**4-Hydroxyphenyllactic acid**

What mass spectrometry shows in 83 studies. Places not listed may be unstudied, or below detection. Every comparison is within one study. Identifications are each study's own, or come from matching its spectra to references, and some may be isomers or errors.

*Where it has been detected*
blood plasma (Homo sapiens): 12 studies
blood serum (Homo sapiens): 5 studies
blood serum (Mus musculus): 5 studies
liver (Mus musculus): 4 studies
urine (Homo sapiens): 3 studies
heart (Mus musculus): 3 studies
blood plasma (Mus musculus): 2 studies
cecal contents (Mus musculus): 2 studies
hippocampus (Mus musculus): 2 studies
right ventricle (Rattus norvegicus): 2 studies
cultured cells (Acinetobacter johnsonii): 1 study
cultured cells (Acinetobacter radioresistens): 1 study
blood plasma (Bos taurus): 1 study
uterine fluid (Bos taurus): 1 study
L1 larva (Caenorhabditis elegans): 1 study
MDCK cells (Canis lupus familiaris): 1 study
feces (Felis catus): 1 study
edible part (Glycine max): 1 study
PC-3 cells (Homo sapiens): 1 study
breast milk (Homo sapiens): 1 study
cerebrospinal fluid (Homo sapiens): 1 study
jejunum lumen (Homo sapiens): 1 study
HK-2 cells (Homo sapiens): 1 study
786-O cells (Homo sapiens): 1 study
786-M1A cells (Homo sapiens): 1 study
786-M2A cells (Homo sapiens): 1 study
intestinal lumen (Homo sapiens): 1 study
stool (Homo sapiens): 1 study
fallopian tube epithelial cells (Homo sapiens): 1 study
ovarian cancer cells (Homo sapiens): 1 study
A549 cells (Homo sapiens): 1 study
A549 cells (Homo sapiens with Rickettsia parkeri): 1 study
amniotic fluid (Homo sapiens): 1 study
feces (Homo sapiens): 1 study
SEM cells (Homo sapiens): 1 study
clear cell renal cell carcinoma (Homo sapiens): 1 study
kidney (Homo sapiens): 1 study
143B cells (Homo sapiens): 1 study
143B cells (Homo sapiens with Saccharomyces cerevisiae): 1 study
edible part (Lactuca sativa): 1 study
feces (Mus musculus): 1 study
kidney cortex (Mus musculus): 1 study
cecal contents (Mus musculus with Clostridium sporogenes): 1 study
feces (Mus musculus with Clostridium sporogenes): 1 study
urine (Mus musculus): 1 study
cecal contents (Mus musculus with Bacteroides thetaiotaomicron with Clostridium sporogenes with Escherichia coli): 1 study
cecal contents (Mus musculus with Bacteroides thetaiotaomicron with Clostridium sporogenes with Escherichia coli with Clostridioides difficile): 1 study
brain (Mus musculus): 1 study
hypothalamus (Mus musculus): 1 study
medulla (Mus musculus): 1 study
midbrain (Mus musculus): 1 study
olfactory bulb (Mus musculus): 1 study
pons (Mus musculus): 1 study
thalamus (Mus musculus): 1 study
basal ganglia (Mus musculus): 1 study
tumor-infiltrating neutrophils (Mus musculus): 1 study
cerebrospinal fluid (Mus musculus): 1 study
intestinal epithelial cells (Mus musculus): 1 study
kidney epithelial cells (Mus musculus): 1 study
kidney (Mus musculus): 1 study
lung (Mus musculus): 1 study
mesenchymal stem cells (Mus musculus): 1 study
macrophages (Mus musculus): 1 study
cecal contents (Mus musculus with Eggerthella lenta): 1 study
large intestine contents (Mus musculus): 1 study
small intestine contents (Mus musculus): 1 study
small intestine contents (Mus musculus with Eggerthella lenta): 1 study
cultured kidney cells (Mus musculus): 1 study
cortex (Mus musculus): 1 study
Pfa1 cells (Mus musculus): 1 study
gastrocnemius muscle (Mus musculus): 1 study
small cell lung cancer cells (Mus musculus): 1 study
colon (Mus musculus): 1 study
edible part (Ocimum basilicum): 1 study
edible part (Olea europaea): 1 study
rumen fluid (Ovis aries): 1 study
cultured cells (Plasmodium falciparum): 1 study
urine (Rattus norvegicus): 1 study
blood plasma (Rattus norvegicus): 1 study
blood serum (Rattus norvegicus): 1 study
cultured cells (Salmonella enterica subsp. enterica serovar Typhimurium): 1 study
blood plasma (Sorex araneus): 1 study
feces (Sus scrofa): 1 study
feces (Sus scrofa with Escherichia coli): 1 study
cultured cells (Trypanosoma brucei brucei): 1 study
edible part (Zea mays): 1 study
cecal microbiota (microbial community): 1 study
feces (microbial community with Canis lupus familiaris): 1 study
feces (microbial community with Homo sapiens): 1 study

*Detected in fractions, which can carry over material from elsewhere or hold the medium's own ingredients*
cultured cells, culture medium (Acinetobacter johnsonii): 1 study
cultured cells, culture medium (Acinetobacter radioresistens): 1 study
heart interstitial fluid, interstitial fluid (Mus musculus): 1 study
kidney interstitial fluid, interstitial fluid (Mus musculus): 1 study
liver interstitial fluid, interstitial fluid (Mus musculus): 1 study
lung interstitial fluid, interstitial fluid (Mus musculus): 1 study
mesenchymal stem cells, cytosol (Mus musculus): 1 study
mesenchymal stem cells, mitochondria (Mus musculus): 1 study

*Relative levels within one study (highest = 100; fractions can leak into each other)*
Mus musculus: basal ganglia 100, thalamus 79, cerebral cortex 77, olfactory bulb 76, down to pons 45
Mus musculus: liver 100, heart 48, kidney 37, lung 21
Mus musculus: liver interstitial fluid interstitial fluid 100, heart interstitial fluid interstitial fluid 58, lung interstitial fluid interstitial fluid 40, kidney interstitial fluid interstitial fluid 15

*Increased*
septic shock vs ambulatory controls, in plasma from adult humans: 3.2-fold (n=19)
septic shock vs cardiogenic shock, in plasma from adult humans: 1.6-fold (n=19)
8% hypoxia for 2 days vs normoxia, in serum of mice: 1.9-fold (n=8)
fldC mutant vs wild-type Clostridium sporogenes colonization, in cecal contents of germ-free Swiss Webster mice mono-colonized with Clostridium sporogenes: 340-fold (n=5)
16 weeks vs 3 weeks old, in cerebellum of male and female C57BL/6NCrl mice: 1.7-fold (n=16)
60 min after 90-min endurance run vs before run, in cerebrospinal fluid of young adult volunteers: 1.5-fold (n=19)
nitisinone (4 mg/L, 6 days) vs untreated, in cerebrospinal fluid of Hgd-/- BALB/c mice (murine model of alkaptonuria): 23-fold (n=6)
LPM virulence-inducing medium (4 h) vs LB rich medium, in Salmonella Typhimurium ATCC 14028 cells grown in Luria-Bertani medium: 2.3-fold (n=3)
Noxa knockdown vs control lentivirus, in human cultured cells stably transduced with lentivirus: 1.9-fold (n=3)
12 days vs 0 days after inoculation, in spent medium from axenic Phaeodactylum tricornutum cultures: 100-fold (n=4)
6 weeks after clindamycin with placebo vs baseline, in feces of healthy adult domestic shorthair research cats: 4.8-fold (n=8)
clindamycin with synbiotic (end of 21-day treatment) vs baseline, in feces of healthy adult domestic shorthair research cats: 6.6-fold (n=7)
fldC mutant vs wild-type Clostridium sporogenes colonization, in feces of germ-free Swiss Webster mice mono-colonized with Clostridium sporogenes: 180-fold (n=5)
monocrotaline with vehicle vs control, in right ventricular free wall of adult male rats: 1.5-fold (n=10)
fldC mutant vs wild-type Clostridium sporogenes colonization, in urine of germ-free Swiss Webster mice mono-colonized with Clostridium sporogenes: 63-fold (n=3)

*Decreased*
786-M1A ccRCC cells vs HK2 renal epithelial cells, in human 786-M1A clear cell renal carcinoma metastatic cells cultured in Plasmax with 2.5% FBS vs human HK2 renal proximal tubule epithelial cells cultured in Plasmax with 2.5% FBS: 1.7-fold (n=12)
786-M2A ccRCC cells vs HK2 renal epithelial cells, in human 786-M2A clear cell renal carcinoma metastatic cells cultured in Plasmax with 2.5% FBS vs human HK2 renal proximal tubule epithelial cells cultured in Plasmax with 2.5% FBS: 1.7-fold (n=12)
786-O ccRCC cells vs HK2 renal epithelial cells, in human 786-O clear cell renal carcinoma cells cultured in Plasmax with 2.5% FBS vs human HK2 renal proximal tubule epithelial cells cultured in Plasmax with 2.5% FBS: 1.7-fold (n=12)
medium dose tempol vs control, in gut microbiota isolated from the cecal contents of 6-week-old male C57BL/6J mice, incubated in vitro under anaerobic conditions: 1.6-fold (n=6)
high dose tempol vs control, in gut microbiota isolated from the cecal contents of 6-week-old male C57BL/6J mice, incubated in vitro under anaerobic conditions: 1.8-fold (n=6)
week 4 vs week 1 after diagnosis, in stool of people with primary Clostridioides difficile infection: 3.7-fold (n=36)
14 months vs 6 months of age, in feces of children: 2.5-fold (n=192)
Fh1 knockout vs Fh1 floxed, both with Cas9 only, in Fh1 floxed mouse kidney epithelial cells expressing Cas9: 1.9-fold (n=3)
raga-1 RNAi vs empty vector RNAi, in RSP-6 overexpressing animals, in L1 larvae of Caenorhabditis elegans overexpressing RSP-6: 2.1-fold (n=3)
hypoxia vs normoxia, in bone marrow mesenchymal stem cells from mouse, commercially obtained, cultured: 2.6-fold (n=4)
hypoxia vs normoxia, in cytosolic fraction of mouse bone marrow mesenchymal stem cells, cultured: 2.9-fold (n=4)
hypoxia vs normoxia, in mitochondrial fraction of mouse bone marrow mesenchymal stem cells, cultured: 2.3-fold (n=4)
SC144 vs vehicle, both in monocrotaline rats, in right ventricular free wall of adult male rats: 1.6-fold (n=10)
I3IN002 vs DMSO, in human SEM B-ALL leukemia cells: 2.7-fold (n=3)
2 weeks before death vs more than 12 weeks before death, in urine of patients with lung cancer: 2.9-fold (n=18)

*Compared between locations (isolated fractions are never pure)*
kidney vs heart interstitial fluid, in Mus musculus interstitial fluid: 4-fold lower (n=8)
liver vs heart, in Mus musculus: 1.8-fold higher (n=8)
lung vs heart, in Mus musculus: 2.3-fold lower (n=7)